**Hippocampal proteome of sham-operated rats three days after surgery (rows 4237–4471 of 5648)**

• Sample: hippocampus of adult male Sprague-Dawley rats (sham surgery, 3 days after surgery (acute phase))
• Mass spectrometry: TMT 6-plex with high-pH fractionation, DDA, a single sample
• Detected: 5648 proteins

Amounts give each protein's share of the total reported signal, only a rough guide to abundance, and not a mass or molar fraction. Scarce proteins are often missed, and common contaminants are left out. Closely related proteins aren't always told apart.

4237. Pak5 (Serine/threonine-protein kinase PAK 5) [D4A280] | 23 ppm
4238. Glrx5 (Glutaredoxin-related protein 5, mitochondrial) [D4ADD7] | 23 ppm
4239. Gpr162 (G protein-coupled receptor 162) [D4AAS1] | 23 ppm
4240. Exoc6 (Exocyst complex component 6) [O54923] | 23 ppm
4241. Snrk (SNF-related serine/threonine-protein kinase) [Q63553] | 23 ppm
4242. Rab3b (Ras-related protein Rab-3B) [Q63941] | 23 ppm
4243. Ift81 (Intraflagellar transport protein 81 homolog) [P83829] | 23 ppm
4244. Upf3b (UPF3B, regulator of nonsense mediated mRNA decay) [D3ZBE8] | 23 ppm
4245. Plppr1 (Phospholipid phosphatase-related protein type 1) [Q6WAY2] | 23 ppm
4246. Arhgef40 (Rho guanine nucleotide exchange factor 40) [A0A0G2JZE7] | 23 ppm
4247. Washc2 (WASH complex subunit 2) [Q80X08] | 23 ppm
4248. Nckap1l (NCK associated protein 1 like) [A0A0G2JUF9] | 23 ppm
4249. Spryd7 (SPRY domain-containing protein 7) [Q5M7T2] | 23 ppm
4250. Ube2r2 (E2 ubiquitin-conjugating enzyme) [B2RZ96] | 23 ppm
4251. Sh3pxd2a [D3ZMW5] | 23 ppm
4252. RGD1309362 (Interferon-gamma-inducible GTPase Ifgga1 protein) [Q4V797] | 23 ppm
4253. Top3b (DNA topoisomerase) [D4A9Z2] | 23 ppm
4254. Sec23b (Protein transport protein SEC23) [D3ZCT7] | 23 ppm
4255. Mrpl23 (Large ribosomal subunit protein uL23m) [Q63750] | 23 ppm
4256. Mrpl18 [B2RZ57] | 23 ppm
4257. ENSRNOG00000068908 (Ig-like domain-containing protein) [F1M3X3] | 23 ppm
4258. Ubash3b [F1LV21] | 23 ppm
4259. Yrdc (Threonylcarbamoyl-AMP synthase) [Q499R4] | 23 ppm
4260. Fbxl18 (F-box and leucine-rich repeat protein 18) [D3ZU50] | 23 ppm
4261. Lum (Lumican) [P51886] | 23 ppm
4262. Gprasp2 (G protein-coupled receptor associated sorting protein 2) [D4A542] | 23 ppm
4263. Cdk14 (Cyclin-dependent kinase 14) [D3ZSZ0] | 23 ppm
4264. Noct (Nocturnin) [Q9ET55] | 23 ppm
4265. Lama5 (Laminin subunit alpha-5) [F1MAN8] | 23 ppm
4266. Phf5a (PHD finger-like domain-containing protein 5A) [P83871] | 23 ppm
4267. Rac3 (Rac family small GTPase 3) [M0R5T4] | 23 ppm
4268. Slc20a1 (Sodium-dependent phosphate transporter 1) [Q9JJP0] | 23 ppm
4269. Pfdn5 (Prefoldin subunit 5) [B5DFN4] | 23 ppm
4270. Zfp483 [Q99PJ8] | 23 ppm
4271. Grb14 (Growth factor receptor-bound protein 14) [O88900] | 23 ppm
4272. Fer (Tyrosine-protein kinase Fer) [P09760] | 23 ppm
4273. Cdc27 (Cell division cycle protein 27 homolog) [Q4V8A2] | 23 ppm
4274. Sptlc1 (Serine palmitoyltransferase 1) [D4A2H2] | 23 ppm
4275. Rbm10 (RNA-binding protein 10) [P70501] | 23 ppm
4276. Xrn2 (5'-3' exoribonuclease) [D4A914] | 23 ppm
4277. Hoga1 (4-hydroxy-2-oxoglutarate aldolase, mitochondrial) [D4A2K1] | 23 ppm
4278. Nt5c1a (5'-nucleotidase, cytosolic IA) [D3ZVD3] | 22 ppm
4279. Spp1 (Osteopontin) [P08721] | 22 ppm
4280. Myrip (Rab effector MyRIP) [Q7TNY7] | 22 ppm
4281. Glyr1 (Cytokine-like nuclear factor N-PAC) [Q5RKH0] | 22 ppm
4282. Fbn1 (Fibrillin-1) [G3V9M6] | 22 ppm
4283. Numb (Protein numb homolog) [Q2LC84] | 22 ppm
4284. Aacs (Acetoacetyl-CoA synthetase) [Q9JMI1] | 22 ppm
4285. Cxadr (Coxsackievirus and adenovirus receptor homolog) [Q9R066] | 22 ppm
4286. Prmt3 (Protein arginine N-methyltransferase 3) [O70467] | 22 ppm
4287. Saraf (Store-operated calcium entry-associated regulatory factor) [Q6AYN2] | 22 ppm
4288. A0A0G2JTS9 | 22 ppm
4289. Snrpepl2 (Small nuclear ribonucleoprotein E) [D4A8M5] | 22 ppm
4290. Tbc1d10a (TBC1 domain family, member 10a) [Q587K3] | 22 ppm
4291. Cbr3 (Carbonyl reductase [NADPH] 3) [B2GV72] | 22 ppm
4292. Fkbp1b (Peptidyl-prolyl cis-trans isomerase FKBP1B) [P97534] | 22 ppm
4293. Usp13 (Ubiquitin carboxyl-terminal hydrolase) [D3ZDI9] | 22 ppm
4294. Trhde (Thyrotropin-releasing hormone-degrading ectoenzyme) [Q10836] | 22 ppm
4295. Mrps9 (Small ribosomal subunit protein uS9m) [Q5I0K4] | 22 ppm
4296. Abcb9 (ABC-type oligopeptide transporter ABCB9) [Q9QYJ4] | 22 ppm
4297. Col18a1 (Collagen type XVIII alpha 1 chain) [F1LR02] | 22 ppm
4298. Kifc2 (Kinesin-like protein) [Q712J1] | 22 ppm
4299. Mdm1 (Nuclear protein MDM1) [Q5PQN4] | 22 ppm
4300. Nectin2 (Nectin cell adhesion molecule 2) [Q5FVC5] | 22 ppm
4301. Smarcd2 (SWI/SNF-related matrix-associated actin-dependent regulator of chromatin subfamily D member 2) [O54772] | 22 ppm
4302. Mindy2 (Ubiquitin carboxyl-terminal hydrolase) [D3ZWA1] | 22 ppm
4303. Lemd3 (Inner nuclear membrane protein Man1) [F1LWZ8] | 22 ppm
4304. Pm20d2 (Xaa-Arg dipeptidase) [D4AAB5] | 22 ppm
4305. Tmem67 (Meckelin) [P0C152] | 22 ppm
4306. Mrpl28 (Large ribosomal subunit protein bL28m) [D3ZJY1] | 22 ppm
4307. Arpc1b (Actin-related protein 2/3 complex subunit 1B) [O88656] | 22 ppm
4308. Pde6d (Retinal rod rhodopsin-sensitive cGMP 3',5'-cyclic phosphodiesterase subunit delta) [D3ZRD3] | 22 ppm
4309. Xrcc6 (X-ray repair cross-complementing protein 6) [Q6AZ64] | 22 ppm
4310. A0A0G2JZU6 | 22 ppm
4311. Pcmtd1 (Protein-L-isoaspartate O-methyltransferase domain-containing protein 1) [D4A629] | 22 ppm
4312. Lamtor2 [D4A465] | 22 ppm
4313. Nup88 (Nuclear pore complex protein Nup88) [O08658] | 22 ppm
4314. Trip4 (Activating signal cointegrator 1) [B5DEP5] | 22 ppm
4315. Rnf40 (E3 ubiquitin-protein ligase BRE1B) [Q8CJB9] | 22 ppm
4316. Erbb4 (Receptor tyrosine-protein kinase erbB-4) [Q62956] | 22 ppm
4317. Cnot3 (CCR4-NOT transcription complex, subunit 3) [D3ZUV9] | 22 ppm
4318. Npepl1 (Aminopeptidase-like 1) [D4A3E2] | 22 ppm
4319. Fntb (Protein farnesyltransferase subunit beta) [Q02293] | 22 ppm
4320. Sema4d (Semaphorin 4D) [D3ZYR4] | 22 ppm
4321. Gosr2 (Golgi SNAP receptor complex member 2) [O35165] | 22 ppm
4322. Nxn (Nucleoredoxin) [D4A0M2] | 22 ppm
4323. Mad1l1 (Mitotic arrest deficient 1 like 1) [D3ZIV3] | 22 ppm
4324. Atrx (Transcriptional regulator ATRX) [A0A0G2JXZ3] | 22 ppm
4325. Sez6l (Seizure 6-like protein) [D4AD89] | 22 ppm
4326. Ankrd50 (Ankyrin repeat domain containing 50) [F1LWB9] | 22 ppm
4327. Dbh (Dopamine beta-hydroxylase) [Q05754] | 22 ppm
4328. Cmtr1 (Cap-specific mRNA (nucleoside-2'-O-)-methyltransferase 1) [Q5U2Z5] | 22 ppm
4329. Dscaml1 (Cell adhesion molecule DSCAML1) [D3ZPL7] | 22 ppm
4330. Strip1 (Striatin-interacting protein 1) [G3V8E2] | 22 ppm
4331. Ace2 (Angiotensin-converting enzyme 2) [Q5EGZ1] | 22 ppm
4332. Fam241b (Family with sequence similarity 241 member B, pseudogene 1) [M0R549] | 22 ppm
4333. Ppp2r2b (Serine/threonine-protein phosphatase 2A 55 kDa regulatory subunit B beta isoform) [P36877] | 22 ppm
4334. Dym (Dymeclin) [B4F766] | 22 ppm
4335. Herc4 (Probable E3 ubiquitin-protein ligase HERC4) [Q5PQN1] | 22 ppm
4336. Tmod3 [Q6AXW2] | 22 ppm
4337. Ydjc (Carbohydrate deacetylase) [Q5RJN8] | 22 ppm
4338. Arhgef1 (Rho guanine nucleotide exchange factor 1) [Q9Z1I6] | 22 ppm
4339. Amz2 (Archaemetzincin-2) [Q400C7] | 22 ppm
4340. Zmynd8 (Zinc finger, MYND-type containing 8) [A0A0G2K9F7] | 21 ppm
4341. Luc7l2 (RNA-binding protein Luc7-like) [B2RYP6] | 21 ppm
4342. Carmil1 (Capping protein regulator and myosin 1 linker 1) [F1M0N7] | 21 ppm
4343. Mboat2 (Membrane-bound glycerophospholipid O-acyltransferase 2) [Q3T1J2] | 21 ppm
4344. Cbx1 (Chromobox 1) [D4A3T3] | 21 ppm
4345. Pdpn (Podoplanin) [Q64294] | 21 ppm
4346. A0A0G2K4U7 | 21 ppm
4347. Apba2 (Amyloid-beta A4 precursor protein-binding family A member 2) [O35431] | 21 ppm
4348. Strip2 (Striatin interacting protein 2) [A0A0G2JT26] | 21 ppm
4349. Gbf1 (Golgi brefeldin A resistant guanine nucleotide exchange factor 1) [F1M8X9] | 21 ppm
4350. Abi2 (Abl-interactor 2) [F1LYA6] | 21 ppm
4351. Wdr18 (WD repeat-containing protein 18) [Q499N3] | 21 ppm
4352. Fgg (Fibrinogen gamma chain) [P02680] | 21 ppm
4353. Cdkn2aip (CDKN2A-interacting protein) [Q5U2X0] | 21 ppm
4354. Akap1 (A-kinase anchor protein 1, mitochondrial) [O88884] | 21 ppm
4355. Coa3 (Cytochrome c oxidase assembly factor 3) [D3Z9I1] | 21 ppm
4356. Insr (Insulin receptor) [P15127] | 21 ppm
4357. Rad21 [Q4KLH7] | 21 ppm
4358. Sppl2b (Signal peptide peptidase-like 2B) [Q5PQL3] | 21 ppm
4359. Fetub (Fetuin-B) [Q9QX79] | 21 ppm
4360. As3mt (Arsenite methyltransferase) [Q8VHT6] | 21 ppm
4361. Anapc7 (Anaphase promoting complex subunit 7) [D3ZIT4] | 21 ppm
4362. Bdh2 (Dehydrogenase/reductase SDR family member 6) [D4A1J4] | 21 ppm
4363. Clvs2 (Clavesin-2) [A6JUQ6] | 21 ppm
4364. Mxra7 (Matrix remodeling associated 7) [M0RA39] | 21 ppm
4365. Cldnd1 (Claudin domain-containing protein 1) [Q5XIN0] | 21 ppm
4366. Ednrb (Endothelin receptor type B) [P21451] | 21 ppm
4367. Cops7b (COP9 signalosome subunit 7B) [D3ZU52] | 21 ppm
4368. Rpl22l2 (Ribosomal protein L22-like 2) [D3ZSF9] | 21 ppm
4369. Ppil1 (Peptidyl-prolyl cis-trans isomerase) [Q4KLI4] | 21 ppm
4370. S100a6 (Protein S100-A6) [P05964] | 21 ppm
4371. Dact3 (Dishevelled-binding antagonist of beta-catenin 3) [M0R4J7] | 21 ppm
4372. Snx25 (Sorting nexin 25) [F1M998] | 21 ppm
4373. Rad23a (UV excision repair protein RAD23) [Q5XFX7] | 21 ppm
4374. Josd2 (Josephin-2) [D4AD44] | 21 ppm
4375. Tub (Tubby protein homolog) [O88808] | 21 ppm
4376. Cbr4 (3-oxoacyl-[acyl-carrier-protein] reductase) [Q7TS56] | 21 ppm
4377. Mkln1 (Muskelin) [Q99PV3] | 21 ppm
4378. Sult1d1 (Sulfotransferase 1 family member D1) [G3V9R3] | 21 ppm
4379. Rassf2 (Ras association domain-containing protein 2) [Q3B7D5] | 21 ppm
4380. Gfm2 (Ribosome-releasing factor 2, mitochondrial) [Q5BJP6] | 21 ppm
4381. Nipal3 (NIPA-like domain containing 3) [D3ZZI0] | 21 ppm
4382. Tk2 (Thymidine kinase 2, mitochondrial) [D3ZGQ2] | 21 ppm
4383. Nudt15 [D3ZKQ0] | 21 ppm
4384. Ctsc (Dipeptidyl peptidase 1) [P80067] | 21 ppm
4385. Dnajc27 (DnaJ homolog subfamily C member 27) [Q6IML7] | 21 ppm
4386. Ulk1 (Serine/threonine-protein kinase) [D3ZMG0] | 21 ppm
4387. Paox [D3Z8W0] | 21 ppm
4388. Raf1 (RAF proto-oncogene serine/threonine-protein kinase) [P11345] | 21 ppm
4389. Tex2 (Testis expressed 2) [G3V9L1] | 21 ppm
4390. Scamp4 (Secretory carrier-associated membrane protein 4) [Q9ET20] | 21 ppm
4391. Tkfc (Triokinase/FMN cyclase) [Q4KLZ6] | 21 ppm
4392. Pld1 (Phospholipase D1) [P70496] | 21 ppm
4393. Alg11 (GDP-Man:Man(3)GlcNAc(2)-PP-Dol alpha-1,2-mannosyltransferase) [D3ZCQ2] | 21 ppm
4394. Adam9 (ADAM9) [Q58GH6] | 21 ppm
4395. Sart1 (U4/U6.U5 tri-snRNP-associated protein 1) [Q5XIW8] | 20 ppm
4396. Cep131 (Centrosomal protein 131) [D4AEL8] | 20 ppm
4397. Pdcd10 (Programmed cell death protein 10) [Q6NX65] | 20 ppm
4398. Ctss (Cathepsin S) [D3ZZR3] | 20 ppm
4399. Trim25 (E3 ubiquitin/ISG15 ligase TRIM25) [Q6P7B3] | 20 ppm
4400. Lhfpl4 (LHFPL tetraspan subfamily member 4 protein) [Q7TSY2] | 20 ppm
4401. Cpox (Oxygen-dependent coproporphyrinogen-III oxidase, mitochondrial) [Q3B7D0] | 20 ppm
4402. Epha7 (Ephrin type-A receptor 7) [P54759] | 20 ppm
4403. Tbc1d2b (TBC1 domain family, member 2B) [D3ZAF7] | 20 ppm
4404. Dgkd (Diacylglycerol kinase) [F1M5T2] | 20 ppm
4405. Sptlc2 (Serine palmitoyltransferase 2) [Q3B7D2] | 20 ppm
4406. Efhd1 (EF-hand domain family, member D1) [D4A9T5] | 20 ppm
4407. Dennd4c (DENN domain containing 4C) [A0A0G2K089] | 20 ppm
4408. Slco2b1 (Solute carrier organic anion transporter family member 2B1) [Q9JHI3] | 20 ppm
4409. Actbl2 (Actin, beta-like 2) [D3ZRN3] | 20 ppm
4410. Np4 (Defensin alpha 4) [Q62714] | 20 ppm
4411. RT1-A1b (A1b) [Q9QYP8] | 20 ppm
4412. Ptprc (Receptor-type tyrosine-protein phosphatase C) [P04157] | 20 ppm
4413. Plcd3 (Phosphoinositide phospholipase C) [D4A978] | 20 ppm
4414. Dohh (Deoxyhypusine hydroxylase) [Q5PPJ4] | 20 ppm
4415. Rpl38 (Large ribosomal subunit protein eL38) [P63174] | 20 ppm
4416. Jph1 (Junctophilin) [D3ZQ55] | 20 ppm
4417. Phactr3 (Phosphatase and actin regulator 3) [Q6RFY2] | 20 ppm
4418. Cpsf2 (Cleavage and polyadenylation specificity factor subunit 2) [D3Z9E6] | 20 ppm
4419. Gstm4 (Glutathione S-transferase Mu 4) [Q5BK56] | 20 ppm
4420. Ldlr (Low-density lipoprotein receptor) [P35952] | 20 ppm
4421. Capg (Macrophage-capping protein) [Q6AYC4] | 20 ppm
4422. Slc9a1 (Sodium/hydrogen exchanger 1) [P26431] | 20 ppm
4423. Rint1 (RAD50-interacting protein 1) [D4A4T6] | 20 ppm
4424. Plppr3 (Phospholipid phosphatase-related protein type 3) [Q7TMB0] | 20 ppm
4425. Rbbp6 (RB binding protein 6, ubiquitin ligase) [G3V953] | 20 ppm
4426. Dcun1d3 (DCN1-like protein 3) [Q4V8B2] | 20 ppm
4427. Selenom (Selenoprotein M) [A0A0G2JZZ4] | 20 ppm
4428. Stn1 (CST complex subunit STN1) [Q6AYD2] | 20 ppm
4429. Rap2c (Ras-related protein Rap-2) [D3ZK56] | 20 ppm
4430. Stx5 (Syntaxin-5) [Q08851] | 20 ppm
4431. Prelp (Prolargin) [Q9EQP5] | 20 ppm
4432. Hacl1 (2-hydroxyacyl-CoA lyase 1) [Q8CHM7] | 20 ppm
4433. U2af2 (Splicing factor U2AF subunit) [F2Z3T9] | 20 ppm
4434. Pja1 (RING-type E3 ubiquitin transferase) [Q66HF7] | 20 ppm
4435. Gadd45gip1 (Large ribosomal subunit protein mL64) [Q5XJW2] | 20 ppm
4436. Gatd1 (Glutamine amidotransferase-like class 1 domain-containing protein 1) [D3ZVI9] | 20 ppm
4437. Rbks (Ribokinase) [D3ZVU4] | 20 ppm
4438. Adcy5 (Adenylate cyclase type 5) [Q04400] | 20 ppm
4439. Tnfaip8 (Tumor necrosis factor alpha-induced protein 8) [A0A0G2K2P3] | 20 ppm
4440. Cggbp1 (CGG triplet repeat binding protein 1) [D4ADB4] | 20 ppm
4441. Fbxw11 (F-box and WD repeat domain containing 11) [D3ZXC6] | 20 ppm
4442. Kng1l1 (T-kininogen 2) [P08932] | 20 ppm
4443. Necap2 (Adaptin ear-binding coat-associated protein 2) [Q6P756] | 20 ppm
4444. Lmbrd2 (LMBR1 domain containing 2) [D3ZUP8] | 20 ppm
4445. Ddc (Aromatic-L-amino-acid decarboxylase) [P14173] | 20 ppm
4446. Nrp1 (Neuropilin-1) [Q9QWJ9] | 20 ppm
4447. Mtmr10 (Myotubularin related protein 10) [G3V810] | 20 ppm
4448. Mrpl11 (Large ribosomal subunit protein uL11m) [Q5XIE3] | 20 ppm
4449. Mrps30 (Mitochondrial ribosomal protein S30) [D4A833] | 19 ppm
4450. Arrb2 (Beta-arrestin-2) [P29067] | 19 ppm
4451. Acot1 (Acyl-coenzyme A thioesterase 1) [O88267] | 19 ppm
4452. Tmem70 (Transmembrane protein 70) [D3Z946] | 19 ppm
4453. Ppp4r4 (Protein phosphatase 4, regulatory subunit 4) [A0A0G2JV26] | 19 ppm
4454. Sorcs3 (VPS10 domain-containing receptor SorCS3) [D4A2I9] | 19 ppm
4455. LOC100912478 (Vacuolar ATPase assembly integral membrane protein Vma21) [D3ZM03] | 19 ppm
4456. Clybl (Citramalyl-CoA lyase, mitochondrial) [Q5I0K3] | 19 ppm
4457. Pcbd1 (Pterin-4-alpha-carbinolamine dehydratase) [P61459] | 19 ppm
4458. Prkag1 (5'-AMP-activated protein kinase subunit gamma-1) [P80385] | 19 ppm
4459. Cybc1 (Cytochrome b-245 chaperone 1) [Q6AYA6] | 19 ppm
4460. Rps6ka4 (Ribosomal protein S6 kinase) [D3ZSB7] | 19 ppm
4461. Stambp (STAM-binding protein) [Q8R424] | 19 ppm
4462. Fgd4 (FYVE, RhoGEF and PH domain-containing protein 4) [O88387] | 19 ppm
4463. Slco1a5 (Solute carrier organic anion transporter family member 1A5) [O88397] | 19 ppm
4464. Ldlrap1 (Low density lipoprotein receptor adapter protein 1) [D3ZAR1] | 19 ppm
4465. Grip1 (Glutamate receptor-interacting protein 1) [P97879] | 19 ppm
4466. Ttyh2 (Protein tweety homolog) [D4A4P8] | 19 ppm
4467. Trpm3 (Transient receptor potential cation channel, subfamily M, member 3) [F1LN45] | 19 ppm
4468. Rundc3b (RUN domain-containing protein 3B) [Q3B7K9] | 19 ppm
4469. Gpr37 (Prosaposin receptor GPR37) [Q9QYC6] | 19 ppm
4470. Als2 (Alsin) [P0C5Y8] | 19 ppm
4471. Pgs1 (CDP-diacylglycerol--glycerol-3-phosphate 3-phosphatidyltransferase) [D4A5W8] | 19 ppm